## Lipid species in blood plasma of healthy adult humans, positive-ion LC-MS

Plasma was collected from healthy adult volunteers. Lipids were extracted in a single solvent phase and analysed by reversed-phase UHPLC with high-resolution QTOF mass spectrometry in positive ion mode. Peaks were matched against a curated database of plasma lipids built on the NIST SRM 1950 reference plasma. In the names, a slash marks known chain positions, an underscore marks chains of unknown position, and O- and P- denote ether and plasmalogen (vinyl ether) linkages.

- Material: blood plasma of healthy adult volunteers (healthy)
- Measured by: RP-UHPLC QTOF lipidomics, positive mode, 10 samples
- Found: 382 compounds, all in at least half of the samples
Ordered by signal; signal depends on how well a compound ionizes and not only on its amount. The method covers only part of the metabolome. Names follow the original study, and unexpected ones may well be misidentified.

PC 16:0/18:2; PC 18:0/18:2; PC 16:0/18:1; PC 16:0/20:4; TG 16:0_18:1_18:2; SM 18:1;O2/16:0; TG 16:0_18:1_18:1; PC 18:0/20:4; PC 16:0/22:6; LPC 16:0/0:0; TG 54:4; PC 18:1/18:2; SM 18:1;O2/24:1; SM 42:2;O2; TG 16:0_18:2_18:2; TG 50:2; PC 16:0_20:3; PC 18:0_18:1; LPC 18:2/0:0; SM 40:1;O2; PC 18:2/18:2; CE 18:2; TG 54:5; LPC 18:0/0:0; PC 38:5; PC 18:1/18:1; TG 18:1_18:1_18:1; SM 42:3;O2.
TG 16:0_18:0_18:1; PC 18:0/22:6; LPC 18:1/0:0; SM 42:1;O2; TG 56:6; SM 18:1;O2/24:0; SM 18:2;O2/22:0; TG 50:3; PC 18:0_20:3; TG 52:5; TG 18:0_18:1_18:2; PC O-16:0_20:4; PC O-18:1_20:4 or PC P-18:0_20:4; PC 16:0/16:0; SM 18:1;O2/18:0; SM 41:1;O2; SM 18:1;O2/23:0; TG 54:6; CE 20:4; PC O-16:1_20:4 or PC P-16:0_20:4; PC O-16:1_18:2 or PC P-16:0_18:2; TG 56:7; LPC 16:0; PC 18:0/20:5; TG 54:2; SM 38:1;O2; SM 18:2;O2/16:0; PC 16:0/20:5.
PC O-34:2 or PC P-34:1; CE 18:1; PC 16:0_16:1; TG 52:1; PC 18:2/20:4; LPC 20:4; LPC 18:2; SM 19:1;O2/22:1; SM 18:2;O2/23:0; TG 54:7; SM 18:2;O2/18:0; TG 56:5; SM 18:1;O2/14:0; TG 56:8; PC 36:4; SM 18:0;O2/22:0; PC O-18:0/20:4; TG 48:1; PC O-18:1_18:2 or PC P-18:0_18:2; PC 18:0/22:5; LPC 0:0/18:1; PC O-34:1 or PC P-34:0; SM 18:0;O2/16:0; TG 50:4; TG 48:2; LPC 0:0/18:0; PC O-38:5 or PC P-38:4; PC 16:0/22:4.
SM 39:1;O2; PC 14:0_16:0; SM 18:1;O2/22:1; PC 18:1_20:4; SM 18:2;O2/20:0; TG 51:2; TG 53:4; PC 18:1/20:3; PC 16:1_18:2; PC O-38:6 or PC P-38:5; TG 53:3; HexCer 42:2;O2; PC 18:1/20:1; SM 18:1;O2/15:0; PC 18:1/22:6; PC 18:0_16:0; CE 18:3; PC O-22:1_20:4 or PC P-22:0_20:4; PC O-36:3 or PC P-36:2; PC O-16:1_22:5 or PC P-16:0_22:5; PC O-16:1_18:1 or PC P-16:0_18:1; PC O-24:1_20:4 or PC P-24:0_20:4; TG 58:8; TG 51:3; PC 14:0_18:2; PC 16:0/18:3; TG 58:9; PE O-18:1_20:4.
TG 53:2; DG 36:3: seen in 8 of 10; PC O-40:7 or PC P-40:6; PC O-24:2_20:4 or PC P-24:1_20:4; DG 18:1_18:1; PC O-32:1 or PC P-32:0; PC 38:3; PC O-18:0_18:2; PC O-38:4 or PC P-38:3; PC 16:3_18:0; PC O-16:0/16:0; PC 38:6; DG 34:2; SM 18:1;O2/17:0; PC 18:0/22:4; PC O-36:1 or PC P-36:0; SM 18:2;O2/25:0; SM 42:4;O2; PC 40:7; TG 50:0; PE O-18:2_20:4; PE O-16:1_20:4 or PE P-16:0_20:4; TG 48:3; PC O-40:6 or PC P-40:5; LPC 20:3; PC 40:5; CE 20:5; TG 58:7.
LPC 22:6; CE 20:3; PE 18:0/20:4; LPC 16:1; TG 52:6; PC O-36:4 or PC P-36:3; PC O-20:0_20:4; TG 51:1; CAR 2:0; PC O-20:1_20:4 or PC P-20:0_20:4; PC O-40:5 or PC P-40:4; TG 49:1; TG 52:4; PC 37:3; TG 14:0_16:0_18:0: seen in 9 of 10; PC 39:6; TG 56:3; PC 18:0/20:1; PC 40:6; PC 20:4_20:4; CE 16:0; PC O-37:5 or PC P-37:4; DG 36:4; PC O-36:5 or PC P-36:4; HexCer 18:1;O2/24:0; TG 56:9; CAR 10:0; SM 34:1;O2.
PC 38:4; PC 16:1/20:4; PC 37:2; TG 51:4; PC 35:3; TG 49:2; PC O-18:1_18:1 or PC P-18:0_18:1; SM 18:2;O2/22:1; PE O-18:1_18:2; TG 58:6; TG 46:1; HexCer 18:1;O2/22:0; TG 50:5; PC O-42:4; DG 34:1; PE O-16:1_22:6; LPC 17:0/0:0; TG 46:2; SM 18:1;O2/25:0; SM 43:1;O2; PE O-18:1_22:6; CAR 18:1; PE O-38:6; PC 18:0/18:0; SM 18:0;O2/18:0; LPC 15:0/0:0; LPC 14:0; TG 54:8.
SM 18:1;O2/19:0; PC O-36:2 or PC P-36:1; PC O-37:4 or PC P-37:3; PE O-16:1_18:2; PC 14:0_20:4; CAR 10:1; SM 18:1;O2/18:1; TG 54:1; PC O-46:7 or PC P-46:6; CE 22:6; PC O-40:8 or PC P-40:7; PC O-18:0_20:3; LPC O-16:0; PC 31:0; PE 16:0/22:6; LPC O-16:1 or LPC P-16:0; TG 53:5; LPC 0:0/17:0; PE 18:0/18:2; PC O-22:2_20:4 or PC P-22:1_20:4; SM 19:1;O2/16:0; SM 18:0;O2/24:1; PC 18:1_22:5; PC 34:3; DG 38:5; PC O-44:6 or PC P-44:5; PC 40:4; CAR 8:0.
PC O-34:0; PC O-38:8 or PC P-38:7; HexCer 18:1;O2/23:0; PC 18:2/18:3; PE 16:0/20:4; LPC O-18:1 or LPC P-18:0; TG 48:4; PE O-18:2_22:6; PE O-18:2_18:2; PC O-36:6 or PC P-36:5; PC O-46:6 or PC P-46:5; TG 56:2; PE 18:0/22:6; CAR 16:0; PC 37:6; PC 16:1_22:6; PC O-35:3 or PC P-35:2; PC 20:0_20:2; TG 52:0; SM 37:1;O2; SM 40:3;O2; SM 18:2;O2/14:0; SM 18:1;O2/26:1; TG 49:3; SM 18:2;O2/24:2; PC 39:4; TG 55:6; PC 40:3.
LPC 18:3; PC 18:2_20:5; LPC 20:5; PC 39:5; PC 42:8; PE O-18:1_18:1; PE 16:0/18:2; PE O-38:5; TG 56:4; PE 18:1/20:4; TG 48:5; TG 47:2; PE O-18:1_22:5; LPC O-18:0; TG 51:5; PC 14:0_22:6; PE O-20:1_20:4; LPC 20:1/0:0; CAR 12:1; SM 18:0;O2/20:0; HexCer 18:1;O2/16:0; PC O-46:8 or PC P-46:7; TG 46:0: seen in 7 of 10; PC O-30:0; TG 55:3; TG 53:1; LPC 20:2/0:0; PE O-36:4.
PE 18:1/18:2; PC O-42:7 or PC P-42:6; TG 46:3; LPC 22:5/0:0; PC 19:0_18:1; CE 22:5; PC 42:10; TG 44:1: seen in 9 of 10; TG 36:0; SM 18:2;O2/18:1; PE 18:0/18:1; LPE 18:2/0:0; PC O-46:5 or PC P-46:4; LPC 20:0/0:0; PE O-18:0_20:4; CAR 12:0; TG 58:3; PE O-18:1_20:3; PC O-44:4 or PC P-44:3; CE 16:1; TG 58:4; PC O-30:1 or PC P-30:0; LPE 20:4; SM 36:3;O2; TG 49:0; PC 42:4; PC 38:7; TG 47:1.
TG 50:6; PC 30:1; CE 22:4; TG 58:2; LPE 18:0/0:0; PE 36:2; SM 18:0;O2/14:0; PE O-20:1_18:2; SM 18:1;O2/12:0; TG 58:5; DG 34:3; DG 36:5; PE O-42:7; CAR 8:1; TG 44:2; PC O-39:8 or PC P-39:7; TG 44:0: seen in 9 of 10; CAR 11:1; PE 40:9; DG 38:4; PC 28:0; PE O-40:5; PE O-16:1_20:5; LPE 22:6; LPC 0:0/15:0; LPE 16:0/0:0; LPE 18:1/0:0; PC 42:5.
SM 18:1;O2/26:0; TG 47:0: seen in 8 of 10; LPE O-18:1 or LPE P-18:0; TG 46:4; DG 32:1; LPC 22:4/0:0; CAR 16:1; CAR 14:2; PC 31:1; TG 40:0: seen in 7 of 10; PC O-43:2 or PC P-43:1; TG 51:0; PE O-42:6; PC O-42:8 or PC P-42:7; LPE O-16:1 or LPE P-16:0; PE 36:5; CAR 9:0; CAR 4:0; LPC 0:0/22:5; LPC 24:0; CAR 6:0; CAR 13:1; CAR 5:0; CAR 11:0; LPC 0:0/20:2; TG 44:3; PE 40:5; TG 42:1: seen in 7 of 10.
SM 18:1;O2/20:0; LPC 0:0/20:1; TG 54:0: seen in 9 of 10; LPE 0:0/18:2; CAR 9:1; PC 29:0; LPC 22:4; LPE 0:0/18:0; TG 38:1: seen in 8 of 10; LPC 0:0/20:0; TG 40:2; LPE O-18:2 or LPE P-18:1; LPE 0:0/16:0; LPE 0:0/18:1; TG 42:2: seen in 8 of 10; CAR 14:1; PE 16:0/18:1; LPE 22:5: seen in 6 of 10.

Phosphatidylcholines lead the list, chiefly palmitoyl and stearoyl species with linoleate and other unsaturated chains. They are followed by triglycerides such as TG 16:0_18:1_18:2 and by palmitoyl sphingomyelin, the mix expected from plasma lipoproteins. Signal strength differs widely between lipid classes in positive ionization, so cholesteryl esters, which are abundant in plasma, rank lower here than their concentrations would suggest.